**HDGFL3 – HDGF like 3 in Macaca mulatta**

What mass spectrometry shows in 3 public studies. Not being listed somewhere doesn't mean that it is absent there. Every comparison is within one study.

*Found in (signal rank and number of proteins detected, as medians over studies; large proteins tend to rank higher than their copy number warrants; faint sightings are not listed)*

pituitary gland  #510 of 7200 (1 study)
lung  #620 of 6200 (1 study)
uterus  #670 of 4800 (1 study)
ovary  #750 of 4400 (1 study)
primary visual cortex  #430 of 1200 (1 study)
femoral artery  #930 of 3500 (1 study)
fallopian tube  #1300 of 6400 (1 study)
hypothalamus  #1400 of 6100 (1 study)
adrenal gland  #1500 of 7100 (1 study)
supramarginal gyrus  #1500 of 6200 (1 study)
entorhinal cortex  #680 of 1300 (1 study)
frontal pole  #1600 of 6000 (1 study)
thyroid gland  #1500 of 5000 (1 study)
aortic arch  #1800 of 4800 (1 study)
superior temporal gyrus  #2100 of 6000 (1 study)
kidney  #2100 of 5900 (1 study)
carotid artery  #1900 of 4500 (1 study)
hippocampus  #2300 of 5800 (1 study)
ileocecum  #2300 of 5300 (1 study)
spleen  #2600 of 6400 (1 study)
stomach  #2600 of 6600 (1 study)
pancreas  #2400 of 5300 (1 study)
femoral vein  #2100 of 3300 (1 study)
skin of back  #2600 of 5300 (1 study)
thymus  #3100 of 6800 (1 study)
heart  #2300 of 3300 (1 study)
cecum  #3400 of 6500 (1 study)
duodenum  #3400 of 5900 (1 study)

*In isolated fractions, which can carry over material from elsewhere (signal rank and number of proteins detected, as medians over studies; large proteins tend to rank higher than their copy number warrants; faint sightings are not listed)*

prefrontal cortex, heat-stable fraction  #260 of 1200 (1 study)